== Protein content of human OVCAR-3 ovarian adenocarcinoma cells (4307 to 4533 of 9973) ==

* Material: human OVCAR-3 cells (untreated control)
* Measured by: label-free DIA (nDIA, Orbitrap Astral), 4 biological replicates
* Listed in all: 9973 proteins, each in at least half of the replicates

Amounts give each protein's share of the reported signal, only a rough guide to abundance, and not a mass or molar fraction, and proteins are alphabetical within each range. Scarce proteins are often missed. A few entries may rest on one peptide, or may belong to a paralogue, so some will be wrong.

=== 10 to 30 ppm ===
gene	protein id	description
ACADS	P16219	Short-chain specific acyl-CoA dehydrogenase, mitochondrial
ACAP1	Q15027	Arf-GAP with coiled-coil, ANK repeat and PH domain-containing protein 1
ACBD6	Q9BR61	Acyl-CoA-binding domain-containing protein 6
ADA	P00813	Adenosine deaminase
ADAM15	Q13444	Disintegrin and metalloproteinase domain-containing protein 15
ADGRE5	P48960	Adhesion G protein-coupled receptor E5
ADO	Q96SZ5	2-aminoethanethiol dioxygenase
AKT1S1	Q96B36	Proline-rich AKT1 substrate 1
AMFR	Q9UKV5	E3 ubiquitin-protein ligase AMFR
ANK1	P16157	Ankyrin-1
ANKRD52	Q8NB46	Serine/threonine-protein phosphatase 6 regulatory ankyrin repeat subunit C
APBB1	O00213	Amyloid beta precursor protein binding family B member 1
APPL2	Q8NEU8	DCC-interacting protein 13-beta
ARFGAP3	Q9NP61	ADP-ribosylation factor GTPase-activating protein 3
ARHGEF18	A0A590UK10	Rho guanine nucleotide exchange factor 18
ARL6	Q9H0F7	ADP-ribosylation factor-like protein 6
ARRDC1	Q8N5I2	Arrestin domain-containing protein 1
ATG101	Q9BSB4	Autophagy-related protein 101
ATR	Q13535	Serine/threonine-protein kinase ATR
BABAM1	Q9NWV8	BRISC and BRCA1-A complex member 1
BAG4	O95429	BAG family molecular chaperone regulator 4
BET1	O15155	BET1 homolog
BORCS5	Q969J3	BLOC-1-related complex subunit 5
BPGM	P07738	Bisphosphoglycerate mutase
BRAT1	Q6PJG6	Integrator complex assembly factor BRAT1
C9orf78	Q9NZ63	Splicing factor C9orf78
CAND2	O75155	Cullin-associated NEDD8-dissociated protein 2
CCDC50	Q8IVM0	Coiled-coil domain-containing protein 50
CCNB2	O95067	G2/mitotic-specific cyclin-B2
CCZ1B/CCZ1	P86790	Vacuolar fusion protein CCZ1 homolog B
CD82	P27701	CD82 antigen
CELSR2	Q9HCU4	Cadherin EGF LAG seven-pass G-type receptor 2
CMTM4	Q8IZR5	CKLF-like MARVEL transmembrane domain-containing protein 4
COG8	Q96MW5	Conserved oligomeric Golgi complex subunit 8
COQ3	Q9NZJ6	Ubiquinone biosynthesis O-methyltransferase, mitochondrial
COQ5	Q5HYK3	2-methoxy-6-polyprenyl-1,4-benzoquinol methylase, mitochondrial
COX19	Q49B96	Cytochrome c oxidase assembly protein COX19
CRLF3	Q8IUI8	Cytokine receptor-like factor 3
CRTC1	Q6UUV9	CREB-regulated transcription coactivator 1
CST3	P01034	Cystatin-C
CTDP1	Q9Y5B0	RNA polymerase II subunit A C-terminal domain phosphatase
CWC27	Q6UX04	Spliceosome-associated protein CWC27 homolog
CYP20A1	Q6UW02	Cytochrome P450 20A1
DCUN1D5	Q9BTE7	DCN1-like protein 5
DDR1	Q08345	Epithelial discoidin domain-containing receptor 1
DESI1	Q6ICB0	Desumoylating isopeptidase 1
DGCR8	Q8WYQ5	Microprocessor complex subunit DGCR8
DHRS3	O75911	Short-chain dehydrogenase/reductase 3
DHX33	Q9H6R0	ATP-dependent RNA helicase DHX33
DLG3	Q92796	Disks large homolog 3
DNMT3A	Q9Y6K1	DNA (cytosine-5)-methyltransferase 3A
DOCK9	Q9BZ29	Dedicator of cytokinesis protein 9
DUS2	Q9NX74	tRNA-dihydrouridine(20) synthase [NAD(P)+]-like
DVL3	Q92997	Segment polarity protein dishevelled homolog DVL-3
DYNLT1	P63172	Dynein light chain Tctex-type 1
EHBP1L1	Q8N3D4	EH domain-binding protein 1-like protein 1
EHMT1	Q9H9B1	Histone-lysine N-methyltransferase EHMT1
ELOVL1	Q9BW60	Very long chain fatty acid elongase 1
ELOVL7	A1L3X0	Very long chain fatty acid elongase 7
ERI1	Q8IV48	3'-5' exoribonuclease 1
ETNK1	Q9HBU6	Ethanolamine kinase 1
FAM168B	A1KXE4	Myelin-associated neurite-outgrowth inhibitor
FAS	P25445	Tumor necrosis factor receptor superfamily member 6
FBXO22	Q8NEZ5	F-box only protein 22
FNBP4	Q8N3X1	Formin-binding protein 4
FOXK1	P85037	Forkhead box protein K1
FTO	Q9C0B1	Alpha-ketoglutarate-dependent dioxygenase FTO
FYTTD1	Q96QD9	UAP56-interacting factor
GALNT3	Q14435	Polypeptide N-acetylgalactosaminyltransferase 3
GBP3	Q9H0R5	Guanylate-binding protein 3
GBP5	Q96PP8	Guanylate-binding protein 5
GDAP2	Q9NXN4	Ganglioside-induced differentiation-associated protein 2
GEMIN2	O14893	Gem-associated protein 2
GEMIN7	Q9H840	Gem-associated protein 7
GFM2	Q969S9	Ribosome-releasing factor 2, mitochondrial
GINS3	Q9BRX5	DNA replication complex GINS protein PSF3
GNB1L	Q9BYB4	Guanine nucleotide-binding protein subunit beta-like protein 1
GOLGA7	Q7Z5G4	Golgin subfamily A member 7
GPC6	Q9Y625	Glypican-6
GPR107	Q5VW38	Protein GPR107
GPT2	Q8TD30	Alanine aminotransferase 2
GRAMD1A	Q96CP6	Protein Aster-A
GSTCD	Q8NEC7	Glutathione S-transferase C-terminal domain-containing protein
GTF2H2	Q13888	General transcription factor IIH subunit 2
GTPBP10	A4D1E9	GTP-binding protein 10
GUSB	P08236	Beta-glucuronidase
H3C15	Q71DI3	Histone H3.2
H6PD	O95479	GDH/6PGL endoplasmic bifunctional protein
HAUS5	O94927	HAUS augmin-like complex subunit 5
HAUS6	Q7Z4H7	HAUS augmin-like complex subunit 6
HECW2	Q9P2P5	E3 ubiquitin-protein ligase HECW2
HELZ	P42694	Probable helicase with zinc finger domain
HIKESHI	Q53FT3	Protein Hikeshi
HLCS	P50747	Biotin--protein ligase
INCENP	Q9NQS7	Inner centromere protein
IRAK4	Q9NWZ3	Interleukin-1 receptor-associated kinase 4
IRF3	Q14653	Interferon regulatory factor 3
ISCU	Q9H1K1	Iron-sulfur cluster assembly enzyme ISCU
JAGN1	Q8N5M9	Protein jagunal homolog 1
JUND	P17535	Transcription factor JunD
KIF3B	O15066	Kinesin-like protein KIF3B
KIFC3	Q9BVG8	Kinesin-like protein KIFC3
LGALSL	Q3ZCW2	Galectin-related protein
LIMCH1	Q9UPQ0	LIM and calponin homology domains-containing protein 1
LRP1	Q07954	Prolow-density lipoprotein receptor-related protein 1
MAD1L1	Q9Y6D9	Mitotic spindle assembly checkpoint protein MAD1
MAEA	Q7L5Y9	E3 ubiquitin-protein transferase MAEA
MAN1B1	Q9UKM7	Endoplasmic reticulum mannosyl-oligosaccharide 1,2-alpha-mannosidase
MAP1B	P46821	Microtubule-associated protein 1B
MAP2K4	P45985	Dual specificity mitogen-activated protein kinase kinase 4
MAP3K4	Q9Y6R4	Mitogen-activated protein kinase kinase kinase 4
MAPKAPK2	P49137	MAP kinase-activated protein kinase 2
MAPKAPK3	Q16644	MAP kinase-activated protein kinase 3
MAPRE2	Q15555	Microtubule-associated protein RP/EB family member 2
MAPRE3	Q9UPY8	Microtubule-associated protein RP/EB family member 3
MED9	Q9NWA0	Mediator of RNA polymerase II transcription subunit 9
MEST	Q5EB52	Mesoderm-specific transcript homolog protein
MGAT1	P26572	Alpha-1,3-mannosyl-glycoprotein 2-beta-N-acetylglucosaminyltransferase
MICAL3	Q7RTP6	[F-actin]-monooxygenase MICAL3
MICALL1	Q8N3F8	MICAL-like protein 1
MOB4	Q9Y3A3	MOB-like protein phocein
MRFAP1	Q9Y605	MORF4 family-associated protein 1
MRM1	Q6IN84	rRNA methyltransferase 1, mitochondrial
MRPS11	P82912	Small ribosomal subunit protein uS11m
MRPS24	Q96EL2	Small ribosomal subunit protein uS3m
MTARC2	Q969Z3	Mitochondrial amidoxime reducing component 2
MTHFSD	Q2M296	Methenyltetrahydrofolate synthase domain-containing protein
MTMR6	Q9Y217	Phosphatidylinositol-3,5-bisphosphate 3-phosphatase MTMR6
NAA30	Q147X3	N-alpha-acetyltransferase 30
NAB2	Q15742	NGFI-A-binding protein 2
NAP1L5	Q96NT1	Nucleosome assembly protein 1-like 5
NBEAL2	Q6ZNJ1	Neurobeachin-like protein 2
NCOR1	O75376	Nuclear receptor corepressor 1
NDUFA3	O95167	NADH dehydrogenase [ubiquinone] 1 alpha subcomplex subunit 3
NEU1	Q99519	Sialidase-1
NIPBL	Q6KC79	Nipped-B-like protein
NMI	Q13287	N-myc-interactor
ODR4	Q5SWX8	Protein odr-4 homolog
OGFOD1	Q8N543	Prolyl 3-hydroxylase OGFOD1
OSGEPL1	Q9H4B0	tRNA N6-adenosine threonylcarbamoyltransferase, mitochondrial
PALD1	Q9ULE6	Paladin
PARD6B	Q9BYG5	Partitioning defective 6 homolog beta
PHACTR4	Q8IZ21	Phosphatase and actin regulator 4
PIGU	Q9H490	GPI-anchor transamidase component PIGU
PIK3R1	P27986	Phosphatidylinositol 3-kinase regulatory subunit alpha
PKNOX2	Q96KN3	Homeobox protein PKNOX2
PLEKHG2	Q9H7P9	Pleckstrin homology domain-containing family G member 2
POLH	Q9Y253	DNA polymerase eta
POLR1F	Q3B726	DNA-directed RNA polymerase I subunit RPA43
PRC1	O43663	Protein regulator of cytokinesis 1
PREB	Q9HCU5	Guanine nucleotide-exchange factor SEC12
PRRC2B	Q5JSZ5	Protein PRRC2B
PTEN	P60484	Phosphatidylinositol 3,4,5-trisphosphate 3-phosphatase and dual-specificity protein phosphatase PTEN
PUS7L	Q9H0K6	Pseudouridylate synthase PUS7L
RAB33B	Q9H082	Ras-related protein Rab-33B
RABEPK	Q7Z6M1	Rab9 effector protein with kelch motifs
RAC2	P15153	Ras-related C3 botulinum toxin substrate 2
RALBP1	Q15311	RalA-binding protein 1
RALGAPB	Q86X10	Ral GTPase-activating protein subunit beta
RANBP10	Q6VN20	Ran-binding protein 10
RB1	P06400	Retinoblastoma-associated protein
RBBP8NL	Q8NC74	RBBP8 N-terminal-like protein
RERE	Q9P2R6	Arginine-glutamic acid dipeptide repeats protein
RHBDD2	Q6NTF9	Rhomboid domain-containing protein 2
RNF25	Q96BH1	E3 ubiquitin-protein ligase RNF25
RSRC2	Q7L4I2	Arginine/serine-rich coiled-coil protein 2
SCFD2	Q8WU76	Sec1 family domain-containing protein 2
SCML2	Q9UQR0	Sex comb on midleg-like protein 2
SDC2	P34741	Syndecan-2
SERINC1	Q9NRX5	Serine incorporator 1
SETD3	Q86TU7	Actin-histidine N-methyltransferase
SFSWAP	Q12872	Splicing factor, suppressor of white-apricot homolog
SIGIRR	Q6IA17	Single Ig IL-1-related receptor
SIL1	Q9H173	Nucleotide exchange factor SIL1
SLC25A19	Q9HC21	Mitochondrial thiamine pyrophosphate carrier
SLC33A1	O00400	Acetyl-coenzyme A transporter 1
SLC44A1	Q8WWI5	Choline transporter-like protein 1
SMARCA2	P51531	SWI/SNF-related matrix-associated actin-dependent regulator of chromatin subfamily A member 2
SMG5	Q9UPR3	Nonsense-mediated mRNA decay factor SMG5
SMIM20	Q8N5G0	Small integral membrane protein 20
SNX24	Q9Y343	Sorting nexin-24
SOWAHC	Q53LP3	Ankyrin repeat domain-containing protein SOWAHC
SPDL1	Q96EA4	Protein Spindly
SPECC1L	Q69YQ0	Cytospin-A
SPG21	Q9NZD8	Maspardin
SPTLC3	Q9NUV7	Serine palmitoyltransferase 3
SPTY2D1	Q68D10	Protein SPT2 homolog
SRGAP2	O75044	SLIT-ROBO Rho GTPase-activating protein 2
STAP2	Q9UGK3	Signal-transducing adaptor protein 2
STAT6	P42226	Signal transducer and activator of transcription 6
STK10	O94804	Serine/threonine-protein kinase 10
SUGP1	Q8IWZ8	SURP and G-patch domain-containing protein 1
SYNGR3	O43761	Synaptogyrin-3
TAB1	Q15750	TGF-beta-activated kinase 1 and MAP3K7-binding protein 1
TAF12	Q16514	Transcription initiation factor TFIID subunit 12
TAMM41	Q96BW9	Phosphatidate cytidylyltransferase, mitochondrial
TANC1	Q9C0D5	Protein TANC1
TCP11L1	Q9NUJ3	T-complex protein 11-like protein 1
TIMELESS	Q9UNS1	Protein timeless homolog
TIMM10B	Q9Y5J6	Mitochondrial import inner membrane translocase subunit Tim10 B
TMA16	Q96EY4	Translation machinery-associated protein 16
TMEM41A	Q96HV5	Transmembrane protein 41A
TOM1	O60784	Target of Myb1 membrane trafficking protein
TPPP3	Q9BW30	Tubulin polymerization-promoting protein family member 3
TRIM3	O75382	Tripartite motif-containing protein 3
TRIO	O75962	Triple functional domain protein
TRIOBP	Q9H2D6	TRIO and F-actin-binding protein
TRMT61B	Q9BVS5	tRNA (adenine(58)-N(1))-methyltransferase, mitochondrial
TTC17	Q96AE7	Tetratricopeptide repeat protein 17
TTC19	Q6DKK2	Tetratricopeptide repeat protein 19, mitochondrial
TUBGCP3	Q96CW5	Gamma-tubulin complex component 3
TWSG1	Q9GZX9	Twisted gastrulation protein homolog 1
UBAC1	Q9BSL1	Ubiquitin-associated domain-containing protein 1
UBB/UBC	P0CG47	Polyubiquitin-B
UBR2	Q8IWV8	E3 ubiquitin-protein ligase UBR2
USP28	Q96RU2	Ubiquitin carboxyl-terminal hydrolase 28
VIRMA	Q69YN4	Protein virilizer homolog
VPS53	Q5VIR6	Vacuolar protein sorting-associated protein 53 homolog
WASHC4	Q2M389	WASH complex subunit 4
ZBTB8OS	Q8IWT0	Protein archease
ZC3H4	Q9UPT8	Zinc finger CCCH domain-containing protein 4
ZCCHC3	Q9NUD5	Zinc finger CCHC domain-containing protein 3
ZCCHC9	Q8N567	Zinc finger CCHC domain-containing protein 9
ZFYVE16	Q7Z3T8	Zinc finger FYVE domain-containing protein 16
ZFYVE19	Q96K21	Abscission/NoCut checkpoint regulator
ZHX2	Q9Y6X8	Zinc fingers and homeoboxes protein 2
ZNF280C	Q8ND82	Zinc finger protein 280C